## Homo sapiens NEK2 (Serine/threonine-protein kinase Nek2) [P51955]

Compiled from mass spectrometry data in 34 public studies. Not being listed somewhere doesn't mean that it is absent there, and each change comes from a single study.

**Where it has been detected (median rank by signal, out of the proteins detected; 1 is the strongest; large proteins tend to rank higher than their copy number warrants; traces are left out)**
  germinal vesicle oocytes	no. 3100 of 6000 (1 study)
  pericytes	no. 3300 of 6500 (1 study)
  pericytes (Homo sapiens with Severe acute respiratory syndrome coronavirus 2)	no. 3400 of 6500 (1 study)
  K562 cells	no. 3900 of 7900 (2 studies, 2600 to 5200)
  pericytes (Homo sapiens with Human immunodeficiency virus 1 with Severe acute respiratory syndrome coronavirus 2)	no. 3600 of 6500 (1 study)
  MEL202 R625G-DEG cells	no. 4900 of 7900 (1 study)
  HEK293T cells	no. 5000 of 7600 (1 study)
  SH-SY5Y cells	no. 6000 of 9400 (1 study)
  D283 Med cells	no. 6600 of 9600 (1 study)

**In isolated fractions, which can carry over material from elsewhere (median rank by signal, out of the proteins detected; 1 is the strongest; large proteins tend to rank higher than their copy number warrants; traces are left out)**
  KE-37 cells, centrosomes	no. 120 of 3000 (1 study)
  blood plasma, extracellular vesicles	no. 240 of 1600 (2 studies, 200 to 270)

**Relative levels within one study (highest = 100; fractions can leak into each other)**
  HCC1954 cells 100, HCC1937 cells 86, HCC70 cells 81, BT-549 cells 81, down to MCF7 cells 43
  fractions of neural stem cells: nucleus 100, whole 36, cytosol 21

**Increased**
  human HEK293T cells; NDUFB10 knockout vs wild type: 1.5x (n=3)
  human HEK293T cells; miR-34a vs negative control siRNA: 1.4x (n=5)
  human HEK293T cells; abasic-modified miR-34a vs negative control siRNA: 1.3x (n=5)
  H9 human embryonic stem cells differentiating into induced neurons by NGN2 induction; day 1 vs day 0 of neuronal differentiation: 1.7x (n=2)
  H9 human embryonic stem cells differentiating into induced neurons by NGN2 induction; day 2 vs day 0 of neuronal differentiation: 1.4x (n=2)
  early-stage non-small cell lung cancer tumours; large cell carcinoma vs adenocarcinoma: 1.5x (n=22)
  human PaTu-8988T pancreatic cancer cells; 5 uM brequinar (24 h) vs DMSO: 2.3x (n=3)

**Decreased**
  human A431 epidermoid carcinoma cells; gefitinib (48 h) vs untreated, both with control siRNA: 1.4x (n=3)
  human A549 lung epithelial cells carrying an ISG15-promoter Renilla reporter (AIR cells); IFN-beta deltaS13 10x vs mock: 1.8x (n=3)
  CD34-positive hematopoietic stem cells from mobilized peripheral blood of healthy donors, expanded in vitro; 14 days on 2D polystyrene vs day 0: 1.6x (n=4)
  human HT-1080 fibrosarcoma cells; RSL3 vs vehicle (DMSO): 1.3x (n=3)
  H9 human embryonic stem cells differentiating into induced neurons by NGN2 induction; day 4 vs day 0 of neuronal differentiation: 2x (n=2)
  H9 human embryonic stem cells differentiating into induced neurons by NGN2 induction; day 6 vs day 0 of neuronal differentiation: 2.1x (n=2)
  H9 human embryonic stem cells differentiating into induced neurons by NGN2 induction; day 8 vs day 0 of neuronal differentiation: 3x (n=2)
  H9 human embryonic stem cells differentiating into induced neurons by NGN2 induction; day 10 vs day 0 of neuronal differentiation: 3.1x (n=2)
  H9 human embryonic stem cells differentiating into induced neurons by NGN2 induction; day 12 vs day 0 of neuronal differentiation: 3.6x (n=2)
  human iPSC-derived cardiomyocytes; day 60 vs day 5 of maturation, wild type: 2.8x (n=3)
  human iPSC-derived cardiomyocytes; day 60 vs day 5 of maturation, cTnC D65A mutant: 2.5x (n=3)
  human K562 leukemia cells; CDS2 knockout vs control sgRNA: 2.4x (n=4)
  human NCI-H1944 lung adenocarcinoma cells; IFN-γ (24 h) vs no IFN-γ, both with PTP4A1 siRNA: 1.7x (n=3)
  human NCI-H1944 lung adenocarcinoma cells; IFN-γ (48 h) vs no IFN-γ, both with PTP4A1 siRNA: 1.8x (n=3)
  human NCI-H660 cells; compound T (48 h) vs DMSO: 1.6x (n=3)
  human PANC-1 pancreatic carcinoma cells; vvDD-IL15 vaccinia virus infection vs mock: 1.5x (n=4)
  human PANC-1 pancreatic cancer cells; PRLX-93936 (500 nM, 10 h) vs DMSO: 1.6x (n=3)
  human SH-SY5Y neuroblastoma cells; differentiation for 10 days vs undifferentiated, wild type: quantified only in WT undifferentiated (n=3)
  human SW1222 colorectal cancer cells; hypoxia vs normoxia, both at pH 6.4: 1.8x (n=3)
  human SW1222 colorectal cancer cells; acidic pH 6.4 vs pH 7.4, both in hypoxia: 1.7x (n=3)

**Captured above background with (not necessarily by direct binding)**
  GFP-Trap pull-downs from human HEK293 cells overexpressing EGFP-tagged constructs; EGFP-MAST1 truncation mast27 pull-down vs EGFP alone: quantified only in MAST1 trunc 27 (n=3)
  GFP-Trap pull-downs from human HEK293 cells overexpressing EGFP-tagged constructs; EGFP-MAST1 truncation mast116 pull-down vs EGFP alone: quantified only in MAST1 trunc 116 (n=3)
  GFP-Trap pull-downs from human HEK293 cells overexpressing EGFP-tagged constructs; EGFP-MAST1 truncation mast168 pull-down vs EGFP alone: quantified only in MAST1 trunc 168 (n=3)
  XO44 kinase-probe pull-downs from human HEK293T cells; XO44 probe vs no probe: quantified only in probe only (n=2)
  probe-labelled proteins enriched by NeutrAvidin pull-down from human Jurkat cells; probe XO44 (2 µM, 1 h) vs DMSO: 31x (n=3)
  XO44 probe pull-downs from human MV4-11 cells; XO44 probe vs no-probe vehicle: quantified only in Probe only (n=2)
  XO44 probe pull-downs from human MV4-11 cells; 1 µM XO44 probe vs no probe (DMSO only): quantified only in Probe only (n=2)

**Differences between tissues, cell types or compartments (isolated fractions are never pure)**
  Homo sapiens blood plasma; extracellular vesicles vs neat plasma: 3.6x higher (n=2, technical repeats)
  human neural stem cells; nucleus vs whole cell input: 2.7x higher (n=4)
  human neural stem cells; nucleus vs cytosol: 4.7x higher (n=4)